Title: Caenorhabditis elegans C27A7.5 – asparaginase

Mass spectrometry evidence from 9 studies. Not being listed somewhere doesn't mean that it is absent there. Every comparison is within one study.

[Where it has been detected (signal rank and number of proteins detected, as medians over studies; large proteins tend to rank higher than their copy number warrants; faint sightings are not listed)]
  young adult | #1700 of 5400 (1 study)
  whole body | #3000 of 5100 (2 studies, 2400 to 3600)
  whole animal | #3000 of 4700 (2 studies, 2900 to 3100)
  whole organism | #3600 of 5300 (1 study)

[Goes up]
  single whole adult Caenorhabditis elegans worms; adult day 5 vs adult day 1: 1.9-fold (n=11)
  insoluble protein aggregates from Caenorhabditis elegans; day 6 vs day 0, wild type: 1.5-fold (n=3)
  insoluble fraction of lysate from non-synchronized hsp-17 deletion Caenorhabditis elegans heated at 37 °C; added Sip1 vs no added chaperone: 2.4-fold (n=4)

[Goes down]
  single whole adult Caenorhabditis elegans worms; adult day 10 vs adult day 5: 1.6-fold (n=10)
  soluble fraction of lysate from non-synchronized hsp-17 deletion Caenorhabditis elegans heated at 37 °C; added Hsp17 vs no added chaperone: 1.8-fold (n=4)
  soluble fraction of lysate from non-synchronized hsp-17 deletion Caenorhabditis elegans heated at 37 °C; added Sip1 vs no added chaperone: 1.8-fold (n=4)